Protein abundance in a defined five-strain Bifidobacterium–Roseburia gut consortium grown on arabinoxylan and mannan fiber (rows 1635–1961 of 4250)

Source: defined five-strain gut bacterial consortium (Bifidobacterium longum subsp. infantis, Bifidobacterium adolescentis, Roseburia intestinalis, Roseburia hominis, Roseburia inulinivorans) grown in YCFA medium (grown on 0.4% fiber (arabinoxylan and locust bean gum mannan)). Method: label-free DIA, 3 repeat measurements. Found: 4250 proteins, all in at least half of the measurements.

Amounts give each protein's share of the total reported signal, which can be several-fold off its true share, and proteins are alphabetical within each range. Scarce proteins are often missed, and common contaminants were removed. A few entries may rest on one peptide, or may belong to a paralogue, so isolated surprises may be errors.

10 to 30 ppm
A0AAQ2UI02 (Stage 0 sporulation protein A homolog); A0AAQ2Z6I0 (DUF4368 domain-containing protein); A0AAQ2Z7C5 (DUF7919 domain-containing protein); addA (ATP-dependent helicase/nuclease subunit A); ade (Adenine deaminase); aguA (Putative agmatine deiminase); apt (Adenine phosphoribosyltransferase) from Bifidobacterium longum; araR_1 (Arabinose metabolism transcriptional repressor); argF (Ornithine carbamoyltransferase) from Bifidobacterium adolescentis; argG (Argininosuccinate synthase) from Bifidobacterium longum; aroF (Phospho-2-dehydro-3-deoxyheptonate aldolase); atpF (ATP synthase subunit b); atpF_2 (ATP synthase, subunit F).
atpF_3 (ATP synthase subunit b); BAD_0844 (DUF3375 domain-containing protein) from Bifidobacterium adolescentis; BAD_0947 (Widely conserved protein in peptidase or deacetlylase family) from Bifidobacterium adolescentis; Blon_0181 (formate--tetrahydrofolate ligase) from Bifidobacterium longum; Blon_0704 (DUF349 domain-containing protein) from Bifidobacterium longum; Blon_0803 (Cell wall synthesis protein Wag31) from Bifidobacterium longum; Blon_1411 (ABC transporter related) from Bifidobacterium longum; Blon_1915 (Alcohol dehydrogenase GroES domain protein) from Bifidobacterium longum; Blon_2062 (Galactokinase) from Bifidobacterium longum; Blon_2116 (Unassigned protein) from Bifidobacterium longum; Blon_2139 (ABC transporter related) from Bifidobacterium longum; Blon_2183 (PTS system, glucose subfamily, IIA subunit) from Bifidobacterium longum; Blon_2184 (Phosphoglucomutase, alpha-D-glucose phosphate-specific) from Bifidobacterium longum.
bspRIM (Cytosine-specific methyltransferase); C0FP47 (Sodium ion-translocating decarboxylase, beta subunit); C0FTR6 (Veg protein); capA (Bacterial capsule synthesis protein); cca (CCA-adding enzyme); ccpA_3 (Catabolite control protein A); ccpA_5 (Catabolite control protein A); cmpR (HTH-type transcriptional activator CmpR); cobB (NAD-dependent protein deacetylase); cobD_3 (Threonine-phosphate decarboxylase); cobI (Precorrin-2 C(20)-methyltransferase); cobP (Adenosylcobinamide kinase); cobQ (Cobyric acid synthase).
copR (Stage 0 sporulation protein A homolog); cph2_2 (Phytochrome-like protein cph2); cph2_4 (Phytochrome-like protein cph2); csbB (Glycosyltransferase CsbB); csoR (Copper-sensing transcriptional repressor CsoR); csrA (Translational regulator CsrA); csxA (Beta-mannosidase B); cynR_1 (HTH-type transcriptional regulator CynR); cysD (Sulfate adenylyltransferase subunit 2); cysN (sulfate adenylyltransferase); der_2 (GTPase Der); dnaC_2 (DNA replication protein DnaC); dnaE (DNA polymerase III subunit alpha).
dtd (D-aminoacyl-tRNA deacylase); dus_1 (tRNA-dihydrouridine synthase); dxs_3 (1-deoxy-D-xylulose-5-phosphate synthase); ecfA2_1 (ABC transporter, ATP-binding protein); epsD_1 (Glycosyltransferase EpsD); epsE_1 (Glycosyltransferase EpsE); epsJ_3 (Glycosyltransferase EpsJ); fdtA (TDP-4-oxo-6-deoxy-alpha-D-glucose-3, 4-oxoisomerase); fieF (Ferrous-iron efflux pump FieF); flgK (Flagellar hook-associated protein 1); flgM (Negative regulator of flagellin synthesis); folC (tetrahydrofolate synthase); fucK (L-fuculokinase).
ganB_2 (Arabinogalactan endo-beta-1,4-galactanase); garK (Glycerate 2-kinase); gdpP_2 (Cyclic-di-AMP phosphodiesterase); glgX_2 (Glycogen operon protein GlgX); glmU (Bifunctional N-acetylglucosamine-1-phosphate uridyltransferase/glucosamine-1-phosphate acetyltransferase); glpK (Glycerol kinase); gltC_2 (HTH-type transcriptional regulator GltC); gltD_2 (Glutamate synthase); glyA (Serine hydroxymethyltransferase) from Bifidobacterium longum; gppA (Guanosine-5'-triphosphate,3'-diphosphate pyrophosphatase); graR_2 (Stage 0 sporulation protein A homolog); gtfA (Sucrose 6(F)-phosphate phosphorylase); guaB (Inosine-5'-monophosphate dehydrogenase) from Bifidobacterium longum.
hisB (Imidazoleglycerol-phosphate dehydratase); hisZ (ATP phosphoribosyltransferase regulatory subunit); hpf (Ribosome hibernation promoting factor) from Bifidobacterium longum; hypB (Hydrogenase isoenzymes nickel incorporation protein HypB); ilvC (Ketol-acid reductoisomerase (NADP(+))) from Bifidobacterium longum; ispD (2-C-methyl-D-erythritol 4-phosphate cytidylyltransferase); ispG (4-hydroxy-3-methylbut-2-en-1-yl diphosphate synthase (flavodoxin)) from Bifidobacterium adolescentis; ldh (L-lactate dehydrogenase); lytC_1 (N-acetylmuramoyl-L-alanine amidase LytC); mccF (LD-carboxypeptidase); mcp1 (4Fe-4S binding domain protein); menG (2-phytyl-1,4-naphtoquinone methyltransferase); metF (Methylenetetrahydrofolate reductase).
mfd (Transcription-repair-coupling factor); miaA (tRNA dimethylallyltransferase); minE_2 (Cell division topological specificity factor); mrdA (Peptidoglycan D,D-transpeptidase MrdA); mtnN (5'-methylthioadenosine/S-adenosylhomocysteine nucleosidase); mutL_1 (DNA mismatch repair protein MutL); nadA (Quinolinate synthase); nadC (Probable nicotinate-nucleotide pyrophosphorylase [carboxylating]); nagE (PTS system N-acetylglucosamine-specific EIICBA component); natA_1 (ABC transporter ATP-binding protein NatA); ndx1 (Diadenosine hexaphosphate hydrolase); neuA (CMP-N,N'-diacetyllegionaminic acid synthase); nnr (Bifunctional NAD(P)H-hydrate repair enzyme).
nplT (Neopullulanase); nqrF (2Fe-2S iron-sulfur cluster binding domain protein); nudI (Nucleoside triphosphatase NudI); nusG (Transcription termination/antitermination protein NusG) from Bifidobacterium longum; obgE (GTPase Obg); patB_1 (cysteine-S-conjugate beta-lyase); pdp (Pyrimidine-nucleoside phosphorylase); pepD (Dipeptidase) from Bifidobacterium adolescentis; pepN (Aminopeptidase N) from Bifidobacterium adolescentis; pknA (non-specific serine/threonine protein kinase) from Bifidobacterium adolescentis; plsC_2 (1-acyl-sn-glycerol-3-phosphate acyltransferase); pncC (Competence/damage-inducible domain protein CinA); prmC (Release factor glutamine methyltransferase).
pspB_1 (Phosphoglycerate mutase family protein); pspB_2 (Phosphoglycerate mutase family protein); ptsP (Phosphoenolpyruvate-protein phosphotransferase); purH (Bifunctional purine biosynthesis protein PurH) from Bifidobacterium longum; purR_3 (HTH-type transcriptional repressor PurR); puuR (HTH-type transcriptional regulator PuuR); pyk (Pyruvate kinase) from Bifidobacterium adolescentis; pyrB (Aspartate carbamoyltransferase catalytic subunit) from Bifidobacterium adolescentis; pyrD (Dihydroorotate dehydrogenase) from Bifidobacterium adolescentis; queH (Epoxyqueuosine reductase QueH); recD2 (ATP-dependent RecD2 DNA helicase); regX3_1 (Stage 0 sporulation protein A homolog); rgpDc (Protein possibly involved in ATP-driven polysaccharide export) from Bifidobacterium adolescentis.
RHOM_00700 (Pseudaminic acid biosynthesis protein PseA); RHOM_01085 (HD-superfamily hydrolase); RHOM_02135 (Thioredoxin-disulfide reductase); RHOM_02270 (Putative response regulator); RHOM_02415 (DUF1667 domain-containing protein); RHOM_02425 (Glycerol-3-phosphate dehydrogenase GlpA); RHOM_02805 (Iron-sulfur cluster carrier protein); RHOM_02870 (Gcp-like domain-containing protein); RHOM_02965 (Uncharacterized protein); RHOM_02990 (Oligopeptide/dipeptide ABC transporter, ATPase subunit); RHOM_02995 (Solute-binding protein family 5 domain-containing protein); RHOM_03070 (PepF/M3 family oligoendopeptidase); RHOM_03120 (UDP-glucose 6-dehydrogenase).
RHOM_03240 (nicotinamidase); RHOM_03470 (Fluoroacetyl-CoA-specific thioesterase-like domain-containing protein); RHOM_03930 (Glutamine--fructose-6-phosphate aminotransferase [isomerizing]); RHOM_03970 (DegV family protein); RHOM_04205 (Leucyl aminopeptidase); RHOM_04340 (DUF4317 domain-containing protein); RHOM_04450 (Dihydrofolate reductase); RHOM_04795 (UPF0251 protein RHOM_04795); RHOM_05140 (Transcriptional regulatory protein, LysR family); RHOM_05995 (Uncharacterized protein); RHOM_06055 (Aldose 1-epimerase); RHOM_06120 (ABC transporter); RHOM_06240 (D-3-phosphoglycerate dehydrogenase).
RHOM_06720 (Uncharacterized protein); RHOM_06760 (ABC transporter); RHOM_06765 (HTH gntR-type domain-containing protein); RHOM_07060 (Flagellar brake protein); RHOM_07295 (Glucosyl hydrolase family protein); RHOM_07370 (Site-specific DNA-methyltransferase (Adenine-specific)); RHOM_07605 (Cytidylate kinase); RHOM_07775 (Pyrimidine-nucleoside phosphorylase); RHOM_07925 (PTS system, beta-glucosides-specific IIA component / PTS system, beta-glucosides-specific IIB component / PTS system, beta-glucosides-specific IIC component); RHOM_08065 (Acetolactate synthase small subunit); RHOM_08140 (Uncharacterized protein); RHOM_08500 (Ribosomal protein L7Ae/L30e/S12e/Gadd45); RHOM_09470 (Transcriptional regulator).
RHOM_09525 (L-carnitine dehydratase/bile acid-inducible protein F); RHOM_09530 (Electron transfer flavoprotein small subunit); RHOM_09550 (Acetyl esterase); RHOM_09930 (UPF0237 protein RHOM_09930); RHOM_11325 (4-methyl-5(B-hydroxyethyl)-thiazole monophosphate biosynthesis protein); RHOM_11655 (GTP diphosphokinase); RHOM_11685 (Serine--tRNA ligase); RHOM_11800 (Uncharacterized protein); RHOM_11865 (Glycosyltransferase); RHOM_11925 (Cell envelope-related transcriptional attenuator domain-containing protein); RHOM_12000 (Mannose-6-phosphate isomerase); RHOM_12035 (Glycosyl transferase family protein); RHOM_12290 (Glycosyltransferase).
RHOM_12810 (Phosphonate-transporting ATPase); RHOM_13130 (PpiC domain-containing protein); RHOM_13200 (Peptidase C39-like domain-containing protein); RHOM_13210 (Uncharacterized protein); RHOM_13735 (Heme response regulator HssR); RHOM_14320 (Transketolase domain protein); RHOM_14645 (Putative SAM-dependent methyltransferase); RHOM_14785 (Flavin reductase like domain-containing protein); RHOM_15295 (Transcriptional regulator, XRE family protein); RHOM_15830 (Adaptor protein MecA); RHOM_16640 (Single-stranded DNA-binding protein); RHOM_16865 (Stage 0 sporulation protein J); RHOM_16885 (Alpha/beta hydrolase fold protein).
ribBA (Riboflavin biosynthesis protein RibBA); RIL182_00008 (Uncharacterized protein); RIL182_00009 (ABC transporter ATP-binding protein); RIL182_00084 (Uncharacterized protein); RIL182_00138 (SseB protein N-terminal domain-containing protein); RIL182_00184 (Uncharacterized protein); RIL182_00344 (Antitoxin); RIL182_00365 (6-O-methylguanine DNA methyltransferase, DNA binding domain protein); RIL182_00398 (Molybdopterin molybdenumtransferase); RIL182_00524 (DNA-binding helix-turn-helix protein); RIL182_00560 (Extracellular solute-binding protein); RIL182_00565 (Glycogen debranching enzyme, archaeal type); RIL182_00572 (DUF4375 domain-containing protein).
RIL182_00605 (Acyl-ACP thioesterase); RIL182_00647 (Abortive phage infection protein C-terminal domain-containing protein); RIL182_00664 (ATPase AAA-type core domain-containing protein); RIL182_00704 (Flagellin N-methylase); RIL182_00752 (Methyltransferase domain-containing protein); RIL182_00760 (Glycosyl transferase family 1 domain-containing protein); RIL182_00766 (Glycosyltransferase, group 1 family protein); RIL182_00824 (ABC transporter ATP-binding protein); RIL182_00915 (Radical SAM core domain-containing protein); RIL182_01082 (DUF1002 domain-containing protein); RIL182_01173 (DNA alkylation repair enzyme); RIL182_01181 (Stage 0 sporulation protein A homolog); RIL182_01204 (DUF1836 domain-containing protein).
RIL182_01214 (Uncharacterized protein); RIL182_01236 (ABC transporter ATP-binding protein); RIL182_01269 (Type I restriction modification DNA specificity domain-containing protein); RIL182_01281 (Bacteriocin transport accessory protein); RIL182_01321 (DUF5301 domain-containing protein); RIL182_01350 (DUF1016 domain-containing protein); RIL182_01374 (ABC transporter ATP-binding protein); RIL182_01375 (ABC transporter ATP-binding protein); RIL182_01400 (Uncharacterized protein); RIL182_01409 (Putative neutral zinc metallopeptidase); RIL182_01486 (DUF4194 domain-containing protein); RIL182_01510 (PD-(D/E)XK nuclease family transposase); RIL182_01524 (Uncharacterized protein).
RIL182_01545 (Stage 0 sporulation protein A homolog); RIL182_01621 (Transposase (putative) YhgA-like domain-containing protein); RIL182_01661 (Uncharacterized protein); RIL182_01676 (Nucleotidyltransferase family protein); RIL182_01698 (Stage III sporulation protein AH); RIL182_01751 (SGNH hydrolase-type esterase domain-containing protein); RIL182_01820 (Uncharacterized protein); RIL182_01848 (Uncharacterized protein); RIL182_01902 (Ribosomal processing cysteine protease Prp); RIL182_02116 (Nitrogen regulatory protein P-II); RIL182_02165 (HTH cro/C1-type domain-containing protein); RIL182_02172 (YceG-like family protein); RIL182_02174 (Uncharacterized protein).
RIL182_02228 (RexA-like protein); RIL182_02242 (Major capsid protein); RIL182_02291 (Anti-toxin, Xre-like); RIL182_02362 (non-reducing end alpha-L-arabinofuranosidase); RIL182_02370 (YbaK/aminoacyl-tRNA synthetase-associated domain-containing protein); RIL182_02378 (Coat F domain protein); RIL182_02401 (Cupin domain protein); RIL182_02488 (N-acetyltransferase domain-containing protein); RIL182_02511 (Antitoxin); RIL182_02584 (Putative TIGR00725 family protein); RIL182_02616 (Uncharacterized protein); RIL182_02701 (Bifunctional xylanase/deacetylase); RIL182_02822 (Peptidase C39-like domain-containing protein).
RIL182_02937 (2-hydroxyglutaryl-CoA dehydratase); RIL182_02961 (N-acetyltransferase domain-containing protein); RIL182_03065 (Bacterial group 2 Ig-like protein); RIL182_03185 (Polysaccharide deacetylase); RIL182_03195 (DUF4190 domain-containing protein); RIL182_03205 (DUF1934 domain-containing protein); RIL182_03211 (Uncharacterized protein); RIL182_03257 (Adenylate cyclase); RIL182_03258 (Methyltransferase domain-containing protein); RIL182_03269 (Leu/Ile/Val-binding protein); RIL182_03324 (YcxB-like C-terminal domain-containing protein); RIL182_03338 (Uncharacterized protein); RIL182_03352 (Putative dihydroxyacetone kinase regulator).
RIL182_03353 (non-reducing end alpha-L-arabinofuranosidase); RIL182_03482 (Peptidase C39-like domain-containing protein); RIL182_03518 (Uncharacterized protein); RIL182_03655 (DNA-binding helix-turn-helix protein); RIL182_03681 (Spore protein YkvP/CgeB glycosyl transferase-like domain-containing protein); RIL182_03730 (FlgN protein); RIL182_03742 (Acetyltransferase, GNAT family); RIL182_03763 (Fe/B12 periplasmic-binding domain-containing protein); RIL182_03767 (3'3'-cGAMP-specific phosphodiesterase 1); RIL182_03769 (DUF4317 family protein); RIL182_03865 (Nodulation efficiency protein D); RIL182_03956 (Nucleotidyltransferase substrate-binding family protein); RIL182_03972 (Transposase, IS4 family).
RIL182_03974 (Glycosyl hydrolase, family 43); RIL182_04015 (LURP-one-related family protein); RIL182_04037 (Uncharacterized protein); RIL182_04101 (Putative esterase); rimI ([Ribosomal protein bS18]-alanine N-acetyltransferase); rluC (RNA pseudouridylate synthase); rnhB (Ribonuclease HII); ROSEINA2194_00079 (Transcriptional regulator, GntR family); ROSEINA2194_00696 (Cytidylate kinase); ROSEINA2194_02663 (Transcriptional regulator, LacI family); ROSEINA2194_04078 (Acetyl-CoA acetyltransferase); rpfG_1 (Stage 0 sporulation protein A homolog); rpfG_6 (Cyclic di-GMP phosphodiesterase response regulator RpfG).
rpfG_7 (Cyclic di-GMP phosphodiesterase response regulator RpfG); rpmI (Large ribosomal subunit protein bL35) from Bifidobacterium longum; rsmE (Ribosomal RNA small subunit methyltransferase E); rsmI (Ribosomal RNA small subunit methyltransferase I); sbcD (Nuclease SbcCD subunit D); sdh (Oxidoreductase, short chain dehydrogenase/reductase family protein); sleB_3 (SH3 domain protein); stiP (Cysteine protease StiP); sun (16S rRNA (cytosine(967)-C(5))-methyltransferase); sunS_2 (Glycosyltransferase, group 2 family protein); tagG_2 (Transport permease protein); tagG_3 (Transport permease protein); tdk (Thymidine kinase).
tenI (Putative thiamine-phosphate diphosphorylase); trmK (tRNA (Adenine(22)-N(1))-methyltransferase); trmR (tRNA 5-hydroxyuridine methyltransferase); tsaE (tRNA threonylcarbamoyladenosine biosynthesis protein TsaE); uxuA (Mannonate dehydratase); walR_3 (Stage 0 sporulation protein A homolog); wbbI (Beta-1,6-galactofuranosyltransferase WbbI); xanP (Xanthine permease XanP); xerS (Tyrosine recombinase XerS); ychF (Ribosome-binding ATPase YchF) from Bifidobacterium adolescentis; ydcP_1 (Protease YdcP); yqeV (Threonylcarbamoyladenosine tRNA methylthiotransferase MtaB); ytrA_3 (HTH-type transcriptional repressor YtrA).
yxeP (Hydrolase YxeP); ziaR (Transcriptional regulator, ArsR family).